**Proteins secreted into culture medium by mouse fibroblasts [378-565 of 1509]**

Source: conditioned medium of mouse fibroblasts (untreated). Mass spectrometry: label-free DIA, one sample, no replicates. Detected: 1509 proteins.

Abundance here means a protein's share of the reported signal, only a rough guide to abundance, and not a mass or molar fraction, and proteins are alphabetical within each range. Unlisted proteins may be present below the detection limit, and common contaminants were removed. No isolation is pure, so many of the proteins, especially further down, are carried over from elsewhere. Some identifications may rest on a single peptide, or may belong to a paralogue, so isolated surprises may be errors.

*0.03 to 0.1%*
- Acat2, Acetyl-CoA acetyltransferase, cytosolic [Q8CAY6]	usual location: cytoplasm and cytosol
- Arcn1, Coatomer subunit delta [Q5XJY5]	usual location: cytoplasm and Golgi
- Arf3, ADP-ribosylation factor 3 [P61205]	usual location: Golgi and cytoplasm
- B2m, Beta-2-microglobulin [P01887]	usual location: secreted
- Capn2, Calpain-2 catalytic subunit [O08529]	usual location: cytoplasm and cell membrane
- Capzb, F-actin-capping protein subunit beta [P47757]	usual location: cytoplasm and cytoskeleton
- Cct6a, T-complex protein 1 subunit zeta [P80317]	usual location: cytoplasm
- Cdc37, Hsp90 co-chaperone Cdc37 [Q61081]	usual location: cytoplasm
- Cdh13, Cadherin-13 [Q9WTR5]	usual location: cell membrane and cytoplasm
- Crk, Adapter molecule crk [Q64010]	usual location: cytoplasm and cell membrane
- Cspg4, Chondroitin sulfate proteoglycan 4 [Q8VHY0]	usual location: cell membrane and apical cell membrane
- Ddx39b, Spliceosome RNA helicase Ddx39b [Q9Z1N5]	usual location: nucleus and cytoplasm
- Efemp2, EGF-containing fibulin-like extracellular matrix protein 2 [Q9WVJ9]	usual location: secreted and extracellular space
- Eif4a1, Eukaryotic initiation factor 4A-I [P60843]	usual location: cytoplasm and perinuclear region
- Eif4ebp1, Eukaryotic translation initiation factor 4E-binding protein 1 [Q60876]	usual location: cytoplasm and nucleus
- Eif5a, Eukaryotic translation initiation factor 5A-1 [P63242]	usual location: cytoplasm and nucleus
- Ethe1, Persulfide dioxygenase ETHE1, mitochondrial [Q9DCM0]	usual location: cytoplasm and nucleus
- Ezr, Ezrin [P26040]	usual location: apical cell membrane and cell projection
- Fth1, Ferritin heavy chain [P09528]	usual location: cytoplasm and cytoplasmic vesicle
- Gnb2, Guanine nucleotide-binding protein G(I)/G(S)/G(T) subunit beta-2 [P62880]	usual location: cytoplasm and perinuclear region
- Got1, Aspartate aminotransferase, cytoplasmic [P05201]	usual location: cytoplasm
- Hcls1, Hematopoietic lineage cell-specific protein [P49710]	usual location: mitochondrion
- Hibadh, 3-hydroxyisobutyrate dehydrogenase, mitochondrial [Q99L13]	usual location: mitochondrion
- Hprt1, Hypoxanthine-guanine phosphoribosyltransferase [P00493]	usual location: cytoplasm
- Lsp1, Lymphocyte-specific protein 1 [P19973]	usual location: cell membrane
- Map1b, Microtubule-associated protein 1B [P14873]	usual location: cytoplasm and cytoskeleton
- Map6, Microtubule-associated protein 6 [Q7TSJ2]	usual location: cytoplasm and cytoskeleton
- Mapre1, Microtubule-associated protein RP/EB family member 1 [Q61166]	usual location: cytoplasm and cytoskeleton
- Npc2, NPC intracellular cholesterol transporter 2 [Q9Z0J0]	usual location: secreted and endoplasmic reticulum
- Paics, Bifunctional phosphoribosylaminoimidazole carboxylase/phosphoribosylaminoimidazole succinocarboxamide synthetase [Q9DCL9]
- Pepd, Xaa-Pro dipeptidase [Q11136]
- Plod1, Procollagen-lysine,2-oxoglutarate 5-dioxygenase 1 [Q9R0E2]	usual location: rough endoplasmic reticulum membrane
- Plod3, Multifunctional procollagen lysine hydroxylase and glycosyltransferase LH3 [Q9R0E1]	usual location: rough endoplasmic reticulum and endoplasmic reticulum
- Podn, Podocan [Q7TQ62]	usual location: secreted and extracellular space
- Ptges3, Prostaglandin E synthase 3 [Q9R0Q7]	usual location: cytoplasm
- Qdpr, Dihydropteridine reductase [Q8BVI4]
- Rpia, Ribose-5-phosphate isomerase [P47968]
- Rpl18, Large ribosomal subunit protein eL18 [P35980]	usual location: cytoplasm and cytosol
- Rpl19, Large ribosomal subunit protein eL19 [P84099]	usual location: cytoplasm
- Rpl9, Large ribosomal subunit protein uL6 [P51410]	usual location: cytoplasm
- Rps21, Small ribosomal subunit protein eS21 [Q9CQR2]	usual location: cytoplasm and cytosol
- Sec23a, Protein transport protein Sec23A [Q01405]	usual location: cytoplasmic vesicle and copii-coated vesicle membrane
- Sorbs2, Sorbin and SH3 domain-containing protein 2 [Q3UTJ2]	usual location: cytoplasm and perinuclear region
- Srsf1, Serine/arginine-rich splicing factor 1 [Q6PDM2]	usual location: cytoplasm and nucleus
- Srsf3, Serine/arginine-rich splicing factor 3 [P84104]	usual location: nucleus and cytoplasm
- Tollip, Toll-interacting protein [Q9QZ06]	usual location: cytoplasm and endosome
- Tpm1, Tropomyosin alpha-1 chain [P58771]	usual location: cytoplasm and cytoskeleton
- Tpp1, Tripeptidyl-peptidase 1 [O89023]	usual location: lysosome and melanosome
- Txndc12, Thioredoxin domain-containing protein 12 [Q9CQU0]	usual location: endoplasmic reticulum
- Usp14, Ubiquitin carboxyl-terminal hydrolase 14 [Q9JMA1]	usual location: cytoplasm and cell membrane

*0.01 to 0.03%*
- Aak1, AP2-associated protein kinase 1 [Q3UHJ0]	usual location: cell membrane and membrane
- Abracl, Costars family protein ABRACL [Q4KML4]
- Aco2, Aconitate hydratase, mitochondrial [Q99KI0]	usual location: mitochondrion
- Actr1a, Alpha-centractin [P61164]	usual location: cytoplasm and cytoskeleton
- Aifm1, Apoptosis-inducing factor 1, mitochondrial [Q9Z0X1]	usual location: mitochondrion and cytoplasm
- Aip, AH receptor-interacting protein [O08915]	usual location: cytoplasm
- Ak1, Adenylate kinase isoenzyme 1 [Q9R0Y5]	usual location: cytoplasm
- Angptl2, Angiopoietin-related protein 2 [Q9R045]	usual location: secreted
- Anp32a, Acidic leucine-rich nuclear phosphoprotein 32 family member A [O35381]	usual location: nucleus and cytoplasm
- Anp32b, Acidic leucine-rich nuclear phosphoprotein 32 family member B [Q9EST5]	usual location: nucleus
- Arfip1, Arfaptin-1 [G5E8V9]	usual location: Golgi
- Arhgap1, Rho GTPase-activating protein 1 [Q5FWK3]	usual location: cytoplasm
- Arpc2, Actin-related protein 2/3 complex subunit 2 [Q9CVB6]	usual location: cytoplasm and cytoskeleton
- Asns, Asparagine synthetase [glutamine-hydrolyzing] [Q61024]
- Atp6v1a, V-type proton ATPase catalytic subunit A [P50516]	usual location: cytoplasm and cytosol
- Bag3, BAG family molecular chaperone regulator 3 [Q9JLV1]	usual location: nucleus and cytoplasm
- C4b, Complement C4-B [P01029]	usual location: secreted and cell surface
- Cavin1, Caveolae-associated protein 1 [O54724]	usual location: membrane and caveola
- Cbr1, Carbonyl reductase [NADPH] 1 [P48758]	usual location: cytoplasm
- Cct3, T-complex protein 1 subunit gamma [P80318]	usual location: cytoplasm
- Cct7, T-complex protein 1 subunit eta [P80313]	usual location: cytoplasm
- Clta, Clathrin light chain A [O08585]	usual location: cytoplasmic vesicle membrane and membrane
- Col2a1, Collagen alpha-1(II) chain [P28481]	usual location: secreted and extracellular space
- Col8a1, Collagen alpha-1(VIII) chain [Q00780]	usual location: secreted and extracellular space
- Coro1c, Coronin-1C [Q9WUM4]	usual location: cell membrane and cell projection
- Cotl1, Coactosin-like protein [Q9CQI6]	usual location: cytoplasm and cytoskeleton
- Cpz, Carboxypeptidase Z [Q8R4V4]	usual location: secreted and extracellular space
- Crip2, Cysteine-rich protein 2 [Q9DCT8]
- Csf1r, Macrophage colony-stimulating factor 1 receptor [P09581]	usual location: cell membrane
- Cttn, Src substrate cortactin [Q60598]	usual location: cytoplasm and cytoskeleton
- Dazap1, DAZ-associated protein 1 [Q9JII5]	usual location: cytoplasm and nucleus
- Ddt, D-dopachrome decarboxylase [O35215]	usual location: cytoplasm
- Ddx1, ATP-dependent RNA helicase DDX1 [Q91VR5]	usual location: nucleus and cytoplasm
- Ddx17, Probable ATP-dependent RNA helicase DDX17 [Q501J6]	usual location: nucleus and nucleolus
- Dnpep, Aspartyl aminopeptidase [Q9Z2W0]	usual location: cytoplasm
- Dynlrb1, Dynein light chain roadblock-type 1 [P62627]	usual location: cytoplasm and cytoskeleton
- Eif2a, Eukaryotic translation initiation factor 2A [Q8BJW6]
- Eprs1, Bifunctional glutamate/proline--tRNA ligase [Q8CGC7]	usual location: cytoplasm and cytosol
- Fabp4, Fatty acid-binding protein, adipocyte [P04117]	usual location: cytoplasm and nucleus
- Fam3c, Protein FAM3C [Q91VU0]	usual location: secreted and cytoplasmic vesicle
- Fat4, Protocadherin Fat 4 [Q2PZL6]	usual location: membrane
- Fbln5, Fibulin-5 [Q9WVH9]	usual location: secreted and extracellular space
- Fkbp3, Peptidyl-prolyl cis-trans isomerase FKBP3 [Q62446]	usual location: nucleus
- Fmod, Fibromodulin [P50608]	usual location: secreted and extracellular space
- Fscn1, Fascin [Q61553]	usual location: cytoplasm and cytosol
- Fubp1, Far upstream element-binding protein 1 [Q91WJ8]	usual location: nucleus
- Fus, RNA-binding protein FUS [P56959]	usual location: nucleus
- G3bp1, Ras GTPase-activating protein-binding protein 1 [P97855]	usual location: cytoplasm and cytosol
- Ganab, Neutral alpha-glucosidase AB [Q8BHN3]	usual location: endoplasmic reticulum and Golgi
- Gars1, Glycine--tRNA ligase [Q9CZD3]	usual location: cytoplasm and mitochondrion
- Gda, Guanine deaminase [Q9R111]
- Gla, Alpha-galactosidase A [P51569]	usual location: lysosome
- Gm2a, Ganglioside GM2 activator [Q60648]	usual location: lysosome
- Gnpda1, Glucosamine-6-phosphate deaminase 1 [O88958]	usual location: cytoplasm
- Got2, Aspartate aminotransferase, mitochondrial [P05202]	usual location: mitochondrion and cell membrane
- Gpc4, Glypican-4 [P51655]	usual location: cell membrane and secreted
- Gsn, Gelsolin [P13020]	usual location: cytoplasm and cytoskeleton
- Gsr, Glutathione reductase, mitochondrial [P47791]	usual location: mitochondrion and cytoplasm
- Hgfac, Hepatocyte growth factor activator serine protease [Q9R098]	usual location: secreted
- Hgs, Hepatocyte growth factor-regulated tyrosine kinase substrate [Q99LI8]	usual location: cytoplasm and early endosome membrane
- Hspa1b, Heat shock 70 kDa protein 1B [P17879]	usual location: cytoplasm and cytoskeleton
- Hyou1, Hypoxia up-regulated protein 1 [Q9JKR6]	usual location: endoplasmic reticulum
- Iah1, Isoamyl acetate-hydrolyzing esterase 1 homolog [Q9DB29]
- Islr, Immunoglobulin superfamily containing leucine-rich repeat protein [Q6GU68]	usual location: secreted
- Kazald1, Kazal-type serine protease inhibitor domain-containing protein 1 [Q8BJ66]	usual location: secreted and extracellular space
- Lmcd1, LIM and cysteine-rich domains protein 1 [Q8VEE1]	usual location: cytoplasm and nucleus
- Lpl, Lipoprotein lipase [P11152]	usual location: cell membrane and secreted
- Lrp1, Prolow-density lipoprotein receptor-related protein 1 [Q91ZX7]	usual location: cell membrane and membrane
- Mapk15, Mitogen-activated protein kinase 15 [Q80Y86]	usual location: cytoplasm and cytoskeleton
- Mapk3, Mitogen-activated protein kinase 3 [Q63844]	usual location: cytoplasm and nucleus
- Myl9, Myosin regulatory light polypeptide 9 [Q9CQ19]	usual location: cytoplasm and cytoskeleton
- Myof, Myoferlin [Q69ZN7]	usual location: cell membrane and nucleus
- Neu1, Sialidase-1 [O35657]	usual location: lysosome and cell membrane
- Nme1, Nucleoside diphosphate kinase A [P15532]	usual location: cytoplasm and nucleus
- Nsfl1c, NSFL1 cofactor p47 [Q9CZ44]	usual location: nucleus and Golgi
- Oat, Ornithine aminotransferase, mitochondrial [P29758]	usual location: mitochondrion
- Ostf1, Osteoclast-stimulating factor 1 [Q62422]	usual location: cytoplasm
- Pcbp2, Poly(rC)-binding protein 2 [Q61990]	usual location: nucleus and cytoplasm
- Pdap1, 28 kDa heat- and acid-stable phosphoprotein [Q3UHX2]
- Pdlim5, PDZ and LIM domain protein 5 [Q8CI51]	usual location: postsynaptic density and presynapse
- Pfdn2, Prefoldin subunit 2 [O70591]	usual location: nucleus and cytoplasm
- Phgdh, D-3-phosphoglycerate dehydrogenase [Q61753]
- Pir, Pirin [Q9D711]	usual location: nucleus and cytoplasm
- Plbd1, Phospholipase B-like 1 [Q8VCI0]	usual location: lysosome
- Ppp2cb, Serine/threonine-protein phosphatase 2A catalytic subunit beta isoform [P62715]	usual location: cytoplasm and nucleus
- Ppp2r1a, Serine/threonine-protein phosphatase 2A 65 kDa regulatory subunit A alpha isoform [Q76MZ3]	usual location: cytoplasm and nucleus
- Pros1, Vitamin K-dependent protein S [Q08761]	usual location: secreted
- Psma5, Proteasome subunit alpha type-5 [Q9Z2U1]	usual location: cytoplasm and nucleus
- Psph, Phosphoserine phosphatase [Q99LS3]	usual location: cytoplasm and cytosol
- Ptgr1, Prostaglandin reductase 1 [Q91YR9]	usual location: cytoplasm
- Ptk7, Inactive tyrosine-protein kinase 7 [Q8BKG3]	usual location: membrane and cell junction
- Ptpn11, Tyrosine-protein phosphatase non-receptor type 11 [P35235]	usual location: cytoplasm
- Puf60, Poly(U)-binding-splicing factor PUF60 [Q3UEB3]	usual location: nucleus
- Pxdn, Peroxidasin homolog [Q3UQ28]	usual location: secreted and extracellular space
- Ranbp1, Ran-specific GTPase-activating protein [P34022]
- Rars1, Arginine--tRNA ligase, cytoplasmic [Q9D0I9]	usual location: cytoplasm and cytosol
- Rbm8a, RNA-binding protein 8A [Q9CWZ3]	usual location: nucleus and cytoplasm
- Rcn2, Reticulocalbin-2 [Q8BP92]	usual location: endoplasmic reticulum
- Rpl21, Large ribosomal subunit protein eL21 [O09167]	usual location: cytoplasm and cytosol
- Rpl22, Large ribosomal subunit protein eL22 [P67984]	usual location: cytoplasm
- Rpl23a, Large ribosomal subunit protein uL23 [P62751]	usual location: cytoplasm and nucleus
- Rpl30, Large ribosomal subunit protein eL30 [P62889]	usual location: cytoplasm
- Rpl4, Large ribosomal subunit protein uL4 [Q9D8E6]	usual location: cytoplasm
- Rpl6, Large ribosomal subunit protein eL6 [P47911]	usual location: cytoplasm and cytosol
- Rplp0, Large ribosomal subunit protein uL10 [P14869]	usual location: nucleus and cytoplasm
- Rps15a, Small ribosomal subunit protein uS8 [P62245]	usual location: cytoplasm and nucleus
- Rps17, Small ribosomal subunit protein eS17 [P63276]	usual location: cytoplasm and nucleus
- Rps18, Small ribosomal subunit protein uS13 [P62270]	usual location: cytoplasm
- Rps27l, Small ribosomal subunit protein eS27-like [Q6ZWY3]
- Rps5, Small ribosomal subunit protein uS7 [P97461]	usual location: cytoplasm and nucleus
- Rps7, Small ribosomal subunit protein eS7 [P62082]	usual location: cytoplasm and cytoskeleton
- Serpinb6, Serpin B6 [Q60854]	usual location: cytoplasm
- Sf1, Splicing factor 1 [Q64213]	usual location: nucleus
- Sf3b3, Splicing factor 3B subunit 3 [Q921M3]	usual location: nucleus
- Sgsh, Heparan N-sulfatase [Q9EQ08]
- Snrnp70, U1 small nuclear ribonucleoprotein 70 kDa [Q62376]	usual location: nucleus and nucleoplasm
- Snx1, Sorting nexin-1 [Q9WV80]	usual location: endosome membrane and Golgi
- Snx12, Sorting nexin-12 [O70493]	usual location: membrane
- Snx2, Sorting nexin-2 [Q9CWK8]	usual location: early endosome membrane and cell projection
- Sorbs1, Sorbin and SH3 domain-containing protein 1 [Q62417]	usual location: cell junction and adherens junction
- Sptan1, Spectrin alpha chain, non-erythrocytic 1 [P16546]	usual location: cytoplasm and cytoskeleton
- Sptbn1, Spectrin beta chain, non-erythrocytic 1 [Q62261]	usual location: cytoplasm and cytoskeleton
- Srsf7, Serine/arginine-rich splicing factor 7 [Q8BL97]	usual location: nucleus and cytoplasm
- St13, Hsc70-interacting protein [Q99L47]	usual location: cytoplasm
- Tax1bp3, Tax1-binding protein 3 [Q9DBG9]	usual location: cytoplasm and nucleus
- Tmod3, Tropomodulin-3 [Q9JHJ0]	usual location: cytoplasm and cytoskeleton
- Trim28, Transcription intermediary factor 1-beta [Q62318]	usual location: nucleus
- Tubb3, Tubulin beta-3 chain [Q9ERD7]	usual location: cytoplasm and cytoskeleton
- Uap1, UDP-N-acetylhexosamine pyrophosphorylase [Q91YN5]	usual location: cytoplasm and cytosol
- Uba1y, Ubiquitin-like modifier-activating enzyme 1 Y [P31254]
- Ufd1, Ubiquitin recognition factor in ER-associated degradation protein 1 [P70362]	usual location: nucleus and cytoplasm
- Usp5, Ubiquitin carboxyl-terminal hydrolase 5 [P56399]	usual location: cytoplasm and stress granule
- Vars1, Valine--tRNA ligase [Q9Z1Q9]
- Vasp, Vasodilator-stimulated phosphoprotein [P70460]	usual location: cytoplasm and cytoskeleton
- Vegfc, Vascular endothelial growth factor C [P97953]	usual location: secreted
- Wars1, Tryptophan--tRNA ligase, cytoplasmic [P32921]	usual location: cytoplasm
- Ywhag, 14-3-3 protein gamma [P61982]	usual location: cytoplasm and cytosol
- Znf207, BUB3-interacting and GLEBS motif-containing protein ZNF207 [Q9JMD0]	usual location: nucleus and chromosome